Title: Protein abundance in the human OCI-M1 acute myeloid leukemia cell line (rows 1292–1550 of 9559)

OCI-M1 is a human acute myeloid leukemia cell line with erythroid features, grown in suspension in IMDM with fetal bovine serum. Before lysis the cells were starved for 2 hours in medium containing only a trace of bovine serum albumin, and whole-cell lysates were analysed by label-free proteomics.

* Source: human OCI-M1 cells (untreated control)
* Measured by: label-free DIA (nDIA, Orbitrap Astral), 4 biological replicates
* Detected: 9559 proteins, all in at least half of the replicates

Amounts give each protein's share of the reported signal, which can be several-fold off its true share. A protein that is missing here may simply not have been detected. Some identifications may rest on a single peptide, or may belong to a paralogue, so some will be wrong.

1292. WDR3  140 ppm
1293. MRI1  140 ppm
1294. USP10  140 ppm
1295. VTA1  140 ppm
1296. MYADM  140 ppm
1297. TPD52  140 ppm
1298. IARS2  140 ppm
1299. DNAH5  140 ppm
1300. WDR36  140 ppm
1301. UBE2E2  140 ppm
1302. PPP1R7  140 ppm
1303. VRK1  140 ppm
1304. HGH1  140 ppm
1305. GFPT1  140 ppm
1306. DPP3  140 ppm
1307. DRG1  140 ppm
1308. LGALS9  140 ppm
1309. PTDSS1  140 ppm
1310. NDUFA10  140 ppm
1311. IGF2BP2  140 ppm
1312. ILVBL  140 ppm
1313. YARS2  140 ppm
1314. PFKM  140 ppm
1315. ITGAE  140 ppm
1316. THYN1  140 ppm
1317. SMOX  140 ppm
1318. DPY30  140 ppm
1319. TFG  140 ppm
1320. RPL36A  140 ppm
1321. PMPCB  140 ppm
1322. KIF2A  140 ppm
1323. FTL  140 ppm
1324. COLGALT1  140 ppm
1325. TST  140 ppm
1326. N4BP1  140 ppm
1327. EPHA7  140 ppm
1328. TSR1  140 ppm
1329. DNAJC3  140 ppm
1330. SERPINB8  140 ppm
1331. RFC2  140 ppm
1332. LSM5  140 ppm
1333. SMC4  140 ppm
1334. RPA3  140 ppm
1335. LSS  140 ppm
1336. AFG3L2  140 ppm
1337. EMC1  140 ppm
1338. NDUFA13  140 ppm
1339. EDC4  130 ppm
1340. LSM8  130 ppm
1341. PIN4  130 ppm
1342. LONP1  130 ppm
1343. PAAF1  130 ppm
1344. LUC7L2  130 ppm
1345. SNRNP40  130 ppm
1346. ACTL6B  130 ppm
1347. PLOD2  130 ppm
1348. NOMO2  130 ppm
1349. RAB21  130 ppm
1350. CNIH4  130 ppm
1351. PPP3R1  130 ppm
1352. ACOX1  130 ppm
1353. LRRC40  130 ppm
1354. UBTF  130 ppm
1355. CISD2  130 ppm
1356. MYG1  130 ppm
1357. PPP4C  130 ppm
1358. UFD1  130 ppm
1359. NTPCR  130 ppm
1360. BAZ1B  130 ppm
1361. GSTK1  130 ppm
1362. LGALS3BP  130 ppm
1363. CTNNBL1  130 ppm
1364. TOP1MT  130 ppm
1365. PYCR2  130 ppm
1366. BCL2L13  130 ppm
1367. BYSL  130 ppm
1368. POR  130 ppm
1369. BCLAF1  130 ppm
1370. NDUFA11  130 ppm
1371. ATXN10  130 ppm
1372. PYGB  130 ppm
1373. YES1  130 ppm
1374. MSH2  130 ppm
1375. ABRACL  130 ppm
1376. CYFIP1  130 ppm
1377. CPNE3  130 ppm
1378. CPNE1  130 ppm
1379. SELENOH  130 ppm
1380. TCOF1  130 ppm
1381. PTMS  130 ppm
1382. NUP98  130 ppm
1383. PSPH  130 ppm
1384. NIPSNAP3A  130 ppm
1385. DCXR  130 ppm
1386. ALDH1B1  130 ppm
1387. NDUFA9  130 ppm
1388. CNOT1  130 ppm
1389. TMT1A  130 ppm
1390. KPNA3  130 ppm
1391. SMC1A  130 ppm
1392. EHD4  130 ppm
1393. PRRC2C  130 ppm
1394. TTC1  130 ppm
1395. PACSIN2  130 ppm
1396. FLOT2  130 ppm
1397. SMARCA4  130 ppm
1398. EXOSC3  130 ppm
1399. MOGS  130 ppm
1400. STT3B  130 ppm
1401. EXOSC4  130 ppm
1402. TPP1  130 ppm
1403. EMD  130 ppm
1404. HSPBP1  130 ppm
1405. OCIAD1  130 ppm
1406. CA2  130 ppm
1407. PSMB8  130 ppm
1408. APOE  130 ppm
1409. CSDE1  130 ppm
1410. USP15  130 ppm
1411. MRPL50  130 ppm
1412. GPN1  130 ppm
1413. MYL3  120 ppm
1414. NUP155  120 ppm
1415. RASD1  120 ppm
1416. RPA2  120 ppm
1417. BUD31  120 ppm
1418. PEF1  120 ppm
1419. SELENBP1  120 ppm
1420. GNL1  120 ppm
1421. SEC23IP  120 ppm
1422. MAOA  120 ppm
1423. TXNDC12  120 ppm
1424. TM9SF3  120 ppm
1425. MAPK1IP1L  120 ppm
1426. TBL1XR1  120 ppm
1427. SMARCB1  120 ppm
1428. RBM17  120 ppm
1429. SF3A2  120 ppm
1430. KRTCAP2  120 ppm
1431. OSGEP  120 ppm
1432. MTA2  120 ppm
1433. HK1  120 ppm
1434. MT-ATP6  120 ppm
1435. POLR2E  120 ppm
1436. DERL1  120 ppm
1437. BOP1  120 ppm
1438. TBCE  120 ppm
1439. STOM  120 ppm
1440. UCHL5  120 ppm
1441. NUP85  120 ppm
1442. HIBCH  120 ppm
1443. HINT2  120 ppm
1444. DARS2  120 ppm
1445. HAT1  120 ppm
1446. TOMM70  120 ppm
1447. METAP2  120 ppm
1448. DBNL  120 ppm
1449. SARS2  120 ppm
1450. ADAR  120 ppm
1451. EHD1  120 ppm
1452. GALK1  120 ppm
1453. POLD1  120 ppm
1454. LSM4  120 ppm
1455. RPF2  120 ppm
1456. GSDMD  120 ppm
1457. ERMP1  120 ppm
1458. LCP2  120 ppm
1459. AK6  120 ppm
1460. SRSF2  120 ppm
1461. BTF3L4  120 ppm
1462. STAG3  120 ppm
1463. SCFD1  120 ppm
1464. HIBADH  120 ppm
1465. ANK3  120 ppm
1466. MCFD2  120 ppm
1467. ACIN1  120 ppm
1468. CPPED1  120 ppm
1469. PTPN7  120 ppm
1470. RIN1  120 ppm
1471. COPS5  120 ppm
1472. COPS6  120 ppm
1473. DUSP3  120 ppm
1474. MAD2L1  120 ppm
1475. BCAT1  120 ppm
1476. HSPA14  120 ppm
1477. RNMT  120 ppm
1478. BCAT2  120 ppm
1479. PPT1  120 ppm
1480. MRPL19  120 ppm
1481. PITPNB  120 ppm
1482. FRG1  120 ppm
1483. FAH  120 ppm
1484. UQCRQ  120 ppm
1485. PRPF3  120 ppm
1486. MRPS22  120 ppm
1487. CHERP  120 ppm
1488. ERO1A  120 ppm
1489. DYNLL1  120 ppm
1490. MRPS7  120 ppm
1491. ACSL4  120 ppm
1492. UROD  120 ppm
1493. SRSF5  120 ppm
1494. SRSF11  120 ppm
1495. PRKAR2A  120 ppm
1496. CCAR1  120 ppm
1497. MAK16  120 ppm
1498. ARFIP1  120 ppm
1499. MRPL38  120 ppm
1500. C12orf57  120 ppm
1501. SUMO1  120 ppm
1502. LANCL1  120 ppm
1503. SPCS3  120 ppm
1504. MAIP1  120 ppm
1505. ATAD1  120 ppm
1506. SEC61A2  120 ppm
1507. TXNRD2  120 ppm
1508. CIAPIN1  120 ppm
1509. SMC3  120 ppm
1510. ATP5MK  120 ppm
1511. PLOD1  120 ppm
1512. PAIP1  120 ppm
1513. ZW10  120 ppm
1514. MSI2  120 ppm
1515. ACACA  120 ppm
1516. NUP153  120 ppm
1517. UBQLN1  120 ppm
1518. AGK  120 ppm
1519. PRPS1  120 ppm
1520. DHCR7  120 ppm
1521. TAP2  120 ppm
1522. KDM1A  120 ppm
1523. PELP1  120 ppm
1524. ATL3  120 ppm
1525. VASP  110 ppm
1526. PDCD11  110 ppm
1527. TSFM  110 ppm
1528. DIMT1  110 ppm
1529. ARAP1  110 ppm
1530. CPSF1  110 ppm
1531. ATP1A3  110 ppm
1532. NQO2  110 ppm
1533. LACTB2  110 ppm
1534. NTMT1  110 ppm
1535. SF3B6  110 ppm
1536. CLPX  110 ppm
1537. GCLM  110 ppm
1538. NDRG3  110 ppm
1539. DDX23  110 ppm
1540. PDLIM7  110 ppm
1541. MRPL4  110 ppm
1542. SURF4  110 ppm
1543. YTHDF3  110 ppm
1544. MRPL41  110 ppm
1545. PPP6R3  110 ppm
1546. CNOT9  110 ppm
1547. EIF2B1  110 ppm
1548. DDX46  110 ppm
1549. PRXL2A  110 ppm
1550. CLPB  110 ppm